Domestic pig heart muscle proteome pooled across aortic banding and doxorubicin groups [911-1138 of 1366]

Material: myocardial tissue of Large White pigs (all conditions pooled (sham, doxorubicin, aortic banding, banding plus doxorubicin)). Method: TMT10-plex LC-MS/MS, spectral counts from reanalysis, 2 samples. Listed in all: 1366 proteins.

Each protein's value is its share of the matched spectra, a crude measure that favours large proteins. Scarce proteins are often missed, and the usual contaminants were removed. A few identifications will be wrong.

911. MAP1B (Microtubule associated protein 1B)  100 ppm
912. A0A8D0QRR1 (Polyadenylate-binding protein)  100 ppm
913. CLYBL (Citramalyl-CoA lyase, mitochondrial)  100 ppm
914. VTA1 (Vesicle trafficking 1)  100 ppm
915. CALU (Calumenin)  100 ppm
916. LOC106504545 (Serpin domain-containing protein)  100 ppm
917. DDO (D-aspartate oxidase)  100 ppm
918. A0A8D1AYA3 (Trifunctional enzyme subunit alpha, mitochondrial)  100 ppm
919. ATP5IF1 (ATPase inhibitor, mitochondrial)  100 ppm
920. RHOT1 (Ras homolog gene family member T1)  100 ppm
921. TFAM (Transcription factor A, mitochondrial)  100 ppm
922. MT-ND5 (NADH-ubiquinone oxidoreductase chain 5)  100 ppm
923. FBN1 (Fibrillin-1)  100 ppm
924. A0A480VNC1 (B-cell receptor-associated protein)  100 ppm
925. GALK1 (Galactokinase)  100 ppm
926. CMYA5 (Cardiomyopathy-associated protein 5)  100 ppm
927. COQ6 (Ubiquinone biosynthesis monooxygenase COQ6, mitochondrial)  100 ppm
928. MYPN (Myopalladin)  100 ppm
929. BAT5 (Phosphatidylserine lipase ABHD16A)  86 ppm
930. AGT (Angiotensinogen)  86 ppm
931. ADD1 (Alpha-adducin)  86 ppm
932. F2 (Prothrombin)  86 ppm
933. FDX1 (Adrenodoxin, mitochondrial)  86 ppm
934. COPG1 (Coatomer subunit gamma)  86 ppm
935. TXNL1 (Thioredoxin-like protein 1)  86 ppm
936. SEC22B (Vesicle-trafficking protein SEC22b)  86 ppm
937. H2AZ1 (Histone H2A)  86 ppm
938. EIF3C (Eukaryotic translation initiation factor 3 subunit C)  86 ppm
939. GPX1 (Glutathione peroxidase 1)  86 ppm
940. BLVRB (Flavin reductase (NADPH))  86 ppm
941. CABP1 (Malectin)  86 ppm
942. ATAD1 (Outer mitochondrial transmembrane helix translocase)  86 ppm
943. SPON1 (Spondin-1)  86 ppm
944. A0A8D0PBR2 (Macro domain-containing protein)  85 ppm
945. CDV3 (CDV3 homolog)  85 ppm
946. STAT1 (Signal transducer and activator of transcription 1)  85 ppm
947. PCBP2 (Poly(rC) binding protein 2)  85 ppm
948. LAMA2 (Laminin subunit alpha-2)  85 ppm
949. COL18A1 (Collagen alpha-1(XVIII) chain)  85 ppm
950. EIF4G1 (Eukaryotic translation initiation factor 4 gamma 1)  85 ppm
951. VAMP3 (Vesicle associated membrane protein 3)  85 ppm
952. A0A481CD17 (Serine/threonine-protein phosphatase PGAM5, mitochondrial)  85 ppm
953. NUDT2 (Bis(5'-nucleosyl)-tetraphosphatase [asymmetrical])  85 ppm
954. PALLD (Palladin)  85 ppm
955. RARS1 (Arginine--tRNA ligase, cytoplasmic)  85 ppm
956. USP15 (Ubiquitin carboxyl-terminal hydrolase)  85 ppm
957. A0A8D0K3N9 (Large ribosomal subunit protein uL18)  85 ppm
958. PPA1 (inorganic diphosphatase)  85 ppm
959. F9 (Coagulation factor IX)  85 ppm
960. POPDC1 (Popeye domain-containing protein 1)  85 ppm
961. SNTB2 (Beta-2-syntrophin)  85 ppm
962. MAVS (Mitochondrial antiviral-signaling protein)  85 ppm
963. A0A8D0PG28 (Large ribosomal subunit protein uL5)  85 ppm
964. TIMM50 (Mitochondrial import inner membrane translocase subunit TIM50)  85 ppm
965. A0A480PUE0 (Enoyl-[acyl-carrier-protein] reductase, mitochondrial)  85 ppm
966. NONO (Non-POU domain-containing octamer-binding protein)  85 ppm
967. ABHD6 (Monoacylglycerol lipase ABHD6)  85 ppm
968. LOC100738684 (Malignant T-cell-amplified sequence)  85 ppm
969. PARP1 (Poly [ADP-ribose] polymerase)  85 ppm
970. PALM2AKAP2 (PALM2-AKAP2 fusion)  85 ppm
971. LANCL1 (Glutathione S-transferase LANCL1)  85 ppm
972. HAPLN3 (Hyaluronan and proteoglycan link protein 3)  85 ppm
973. TXLNB (Taxilin beta)  85 ppm
974. MAPRE1 (Microtubule-associated protein RP/EB family member 1)  85 ppm
975. PSMD9 (26S proteasome non-ATPase regulatory subunit 9)  85 ppm
976. CA2 (Carbonic anhydrase)  85 ppm
977. NUDC (Nuclear migration protein nudC)  85 ppm
978. S100A13 (Protein S100-A13)  85 ppm
979. MPZ (Myelin protein P0)  85 ppm
980. A0A480TFA5 (NADH dehydrogenase [ubiquinone] flavoprotein 3, mitochondrial)  85 ppm
981. CMPK1 (UMP-CMP kinase)  85 ppm
982. PDE3A (Phosphodiesterase)  85 ppm
983. A0A8D1IU40 (AHNAK nucleoprotein)  85 ppm
984. HNRNPA1 (Heteroous nuclear ribonucleoprotein A1)  85 ppm
985. A0A480ECQ6 (protein phosphatase methylesterase-1)  85 ppm
986. DNAJA4 (DnaJ heat shock protein family (Hsp40) member A4)  85 ppm
987. A0A8D1NT76 (Neurolysin, mitochondrial)  85 ppm
988. EIF2S1 (Eukaryotic translation initiation factor 2 subunit 1)  85 ppm
989. A0A8D0XPF8 (SH3 domain-containing protein)  85 ppm
990. ACYP2 (Acylphosphatase-2)  85 ppm
991. AIMP1 (Aminoacyl tRNA synthetase complex interacting multifunctional protein 1)  85 ppm
992. MFN2 (Mitofusin 2)  85 ppm
993. RPL13 (60S ribosomal protein L13)  85 ppm
994. PDLIM3 (PDZ and LIM domain protein 3)  85 ppm
995. PPP1R12A (Protein phosphatase 1 regulatory subunit)  85 ppm
996. A0A8D1H3T5 (Myomesin-3)  85 ppm
997. KPNA3 (Importin subunit alpha)  85 ppm
998. OXSR1 (Serine/threonine-protein kinase OSR1)  85 ppm
999. SURF1 (SURF1-like protein)  85 ppm
1000. ME2 (Malic enzyme)  85 ppm
1001. NEK7 (NEK6-subfamily protein kinase)  71 ppm
1002. USO1 (General vesicular transport factor p115)  71 ppm
1003. AGK (Acylglycerol kinase, mitochondrial)  71 ppm
1004. RPL22 (Large ribosomal subunit protein eL22)  71 ppm
1005. UBE2V1 (Ubiquitin conjugating enzyme E2 V1)  71 ppm
1006. MYL9 (Myosin regulatory light polypeptide 9)  71 ppm
1007. GRPEL1 (GrpE protein homolog)  71 ppm
1008. CLTB (Clathrin light chain)  71 ppm
1009. A0A4X1TFG9 (Prothymosin alpha)  71 ppm
1010. MTPN (Myotrophin)  71 ppm
1011. A0A8D0XPE9 (ATP synthase F(0) complex subunit g, mitochondrial)  71 ppm
1012. NDUFB3 (NADH dehydrogenase [ubiquinone] 1 beta subcomplex subunit 3)  71 ppm
1013. MCEE (Methylmalonyl-CoA epimerase, mitochondrial)  71 ppm
1014. PROB1 (Proline rich basic protein 1)  71 ppm
1015. TMEM109 (Transmembrane protein 109)  71 ppm
1016. PTGES3 (Prostaglandin E synthase 3)  71 ppm
1017. FUS (RNA-binding protein FUS)  71 ppm
1018. A0A8D1RVL5 (LIM and senescent cell antigen-like-containing domain protein)  71 ppm
1019. PSMC4 (26S proteasome regulatory subunit 6B)  71 ppm
1020. A0A8D1XGK8 (RNA helicase)  71 ppm
1021. PSMA3 (Proteasome subunit alpha type)  71 ppm
1022. NDUFB6 (NADH dehydrogenase [ubiquinone] 1 beta subcomplex subunit 6)  71 ppm
1023. SEPTIN7 (Septin)  71 ppm
1024. INHCA (Inhibitor of carbonic anhydrase)  71 ppm
1025. EIF4H (Eukaryotic translation initiation factor 4H)  71 ppm
1026. A0A8D1FLA6 (Nuclear mitotic apparatus protein 1 N-terminal hook domain-containing protein)  71 ppm
1027. NSF (Vesicle-fusing ATPase)  71 ppm
1028. CAMSAP1 (Calmodulin regulated spectrin associated protein 1)  71 ppm
1029. TFRC (Transferrin receptor protein 1)  71 ppm
1030. HPRT1 (Hypoxanthine-guanine phosphoribosyltransferase)  71 ppm
1031. PSMD11 (26S proteasome non-ATPase regulatory subunit 11)  71 ppm
1032. CLIP1 (CAP-Gly domain containing linker protein 1)  71 ppm
1033. PDP1 ([Pyruvate dehydrogenase [acetyl-transferring]]-phosphatase 1, mitochondrial)  71 ppm
1034. MIF (Macrophage migration inhibitory factor)  71 ppm
1035. PDAP1 (PDGFA associated protein 1)  71 ppm
1036. DPT (Dermatopontin)  71 ppm
1037. A0A8D1D3D0 (Translationally-controlled tumor protein)  71 ppm
1038. ARPP19 (cAMP-regulated phosphoprotein 19)  71 ppm
1039. KYAT1 (Kynurenine--oxoglutarate transaminase 1)  71 ppm
1040. SCCPDH (Saccharopine dehydrogenase-like oxidoreductase)  71 ppm
1041. SKP1 (S-phase kinase-associated protein 1)  71 ppm
1042. A0A8D1NQ44 (Elongation factor 1-delta)  71 ppm
1043. CTNND1 (Catenin delta 1)  71 ppm
1044. A0A8D1Y6L9 (Small ribosomal subunit protein mS23)  71 ppm
1045. TMEM43 (Transmembrane protein 43)  71 ppm
1046. ACTR1A (Alpha-centractin)  71 ppm
1047. A0A480LN97 (Protein-serine/threonine kinase)  71 ppm
1048. PRKAR2B (Protein kinase cAMP-dependent type II regulatory subunit beta)  71 ppm
1049. LOC100523492 (Guanylate binding protein 1, interferon-inducible)  71 ppm
1050. RTCB (RNA-splicing ligase RtcB homolog)  71 ppm
1051. NAMPT (Nicotinamide phosphoribosyltransferase)  71 ppm
1052. H2BC5 (H2B clustered histone 5)  71 ppm
1053. DARS1 (Aspartate--tRNA ligase, cytoplasmic)  71 ppm
1054. A0A8D1BWS0 (L-xylulose reductase)  71 ppm
1055. PRKACB (cAMP-dependent protein kinase catalytic subunit beta)  71 ppm
1056. CRYZ (Quinone oxidoreductase)  71 ppm
1057. KANK2 (KN motif and ankyrin repeat domain-containing protein 2)  71 ppm
1058. TJP1 (Zona occludens protein 1)  71 ppm
1059. COQ10A (Coenzyme Q10A)  71 ppm
1060. IGHG5-1 (IgG heavy chian constant region)  71 ppm
1061. RTN3 (Reticulon)  71 ppm
1062. RTRAF (RNA transcription, translation and transport factor protein)  71 ppm
1063. RPL8 (Large ribosomal subunit protein uL2)  71 ppm
1064. EML2 (EMAP like 2)  71 ppm
1065. ARPC2 (Arp2/3 complex 34 kDa subunit)  71 ppm
1066. SUB1 (Activated RNA polymerase II transcriptional coactivator p15)  71 ppm
1067. MSI2 (Musashi RNA binding protein 2)  71 ppm
1068. SERPINB1 (Leukocyte elastase inhibitor)  71 ppm
1069. ATP5F1E (ATP synthase F1 subunit epsilon)  71 ppm
1070. A0A4X1W4I1 (Ig-like domain-containing protein)  71 ppm
1071. PSMC6 (Proteasome 26S subunit, ATPase 6)  71 ppm
1072. A0A8D1XR53 (Laminin subunit alpha-2)  71 ppm
1073. A0A8D1QMK9 (Mitochondrial import receptor subunit TOM6 homolog)  71 ppm
1074. GRB2 (Growth factor receptor-bound protein 2)  71 ppm
1075. SELENOO (Selenoprotein O)  71 ppm
1076. IGHG (IgG heavy chain)  71 ppm
1077. SGCB (Beta-sarcoglycan)  71 ppm
1078. YWHAQ (Tyrosine 3-monooxygenase/tryptophan 5-monooxygenase activation protein theta)  71 ppm
1079. MTX1 (Metaxin-1)  71 ppm
1080. FKBP2 (peptidylprolyl isomerase)  71 ppm
1081. TCAP (Telethonin)  71 ppm
1082. A0A8D1M0G8 (Heat shock protein beta-8)  71 ppm, detected in 1 of 2
1083. COL1A2 (Collagen type I alpha 2 chain)  57 ppm, detected in 1 of 2
1084. NARS1 (Asparagine--tRNA ligase, cytoplasmic)  57 ppm
1085. EIF1 (Eukaryotic translation initiation factor 1)  57 ppm
1086. PSME2 (Proteasome activator complex subunit 2)  57 ppm
1087. KTN1 (Kinectin 1)  57 ppm
1088. FILIP1 (Filamin A interacting protein 1)  57 ppm
1089. RPL34 (Large ribosomal subunit protein eL34)  57 ppm
1090. GCN1 (Stalled ribosome sensor GCN1)  57 ppm
1091. RAB12 (Ras-related protein Rab-12)  57 ppm
1092. ARF4 (ADP-ribosylation factor)  57 ppm
1093. PUF60 (Poly(U)-binding-splicing factor PUF60)  57 ppm
1094. A0A8D1TWN0 (Serine/threonine-protein phosphatase 2A 56 kDa regulatory subunit)  57 ppm
1095. ANKRD1 (Ankyrin repeat domain-containing protein 1)  57 ppm
1096. PSMA5 (Proteasome subunit alpha type)  57 ppm
1097. DHRS7 (Dehydrogenase/reductase 7)  57 ppm
1098. CUL4A (Cullin 4A)  57 ppm
1099. VTN (Vitronectin)  57 ppm
1100. Tollip (Toll-interacting protein)  57 ppm
1101. SET (SET nuclear proto-onco)  57 ppm
1102. PBXIP1 (PBX homeobox interacting protein 1)  57 ppm
1103. COPS6 (COP9 signalosome complex subunit 6)  57 ppm
1104. KNG1 (Thiol proteinase inhibitor)  57 ppm
1105. UBQLN1 (Ubiquilin 1)  57 ppm
1106. ITGA9 (Integrin subunit alpha 9)  57 ppm
1107. A0A480YVH6 (Transmembrane protein 120A isoform 1)  57 ppm
1108. DDT (D-dopachrome decarboxylase)  57 ppm
1109. LACTB (Lactamase beta)  57 ppm
1110. LOC100736765 (Myosin-6)  57 ppm
1111. A0A8D1FTM3 (Titin)  57 ppm
1112. COX6A2 (Cytochrome c oxidase subunit)  57 ppm
1113. IBA57 (Iron-sulfur cluster assembly factor IBA57, mitochondrial)  57 ppm
1114. A0A480Z486 (Dystrophin)  57 ppm
1115. RDX (Radixin)  57 ppm
1116. A0A8D0NKT4 (Mitochondrial-processing peptidase subunit beta)  57 ppm
1117. GPD2 (Glycerol-3-phosphate dehydrogenase)  57 ppm
1118. CIRBP (Cold-inducible RNA-binding protein)  57 ppm
1119. A0A480HR27 (Protein-serine/threonine kinase)  57 ppm
1120. A0A480W498 (Hydroxyacylglutathione hydrolase, mitochondrial)  57 ppm
1121. GCSH (Glycine cleavage system H protein)  57 ppm
1122. PPID (Peptidyl-prolyl cis-trans isomerase D)  57 ppm
1123. TMX3 (Protein disulfide-isomerase TMX3)  57 ppm
1124. CNBP (CCHC-type zinc finger nucleic acid binding protein)  57 ppm
1125. TNPO1 (Transportin-1)  57 ppm
1126. IGBP1 (Immunoglobulin binding protein 1)  57 ppm
1127. CFI (Complement factor I)  57 ppm
1128. A0A8A0RSY7 (Large ribosomal subunit protein mL49)  57 ppm
1129. RPS3A (Small ribosomal subunit protein eS1)  57 ppm
1130. PPM1B (Protein phosphatase 1B)  57 ppm
1131. RPL24 (Large ribosomal subunit protein eL24)  57 ppm
1132. ACAA1 (3-ketoacyl-CoA thiolase, peroxisomal)  57 ppm
1133. SNRPN (Small nuclear ribonucleoprotein-associated protein)  57 ppm
1134. A0A8D0X5B5 (Actin-related protein 2/3 complex subunit 5)  57 ppm
1135. A0A8D0YX64 (Ig-like domain-containing protein)  57 ppm
1136. TOMM22 (Mitochondrial import receptor subunit TOM22 homolog)  57 ppm
1137. RBMX (RNA binding motif protein X-linked)  57 ppm
1138. VPS29 (Vacuolar protein sorting-associated protein 29)  57 ppm